== Membrane AAA-metalloprotease (FTSH2), Chlamydomonas reinhardtii ==

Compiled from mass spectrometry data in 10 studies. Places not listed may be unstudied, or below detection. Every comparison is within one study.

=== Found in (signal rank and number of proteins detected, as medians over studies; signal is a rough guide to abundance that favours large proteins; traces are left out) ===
cultured cells  no. 170 of 1900 (9 studies, middle half 140 to 190)

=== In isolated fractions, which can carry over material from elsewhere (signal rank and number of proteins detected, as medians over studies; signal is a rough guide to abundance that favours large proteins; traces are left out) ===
chloroplasts, low-density membrane  no. 34 of 210 (1 study)
chloroplasts, thylakoid membranes  no. 61 of 380 (1 study)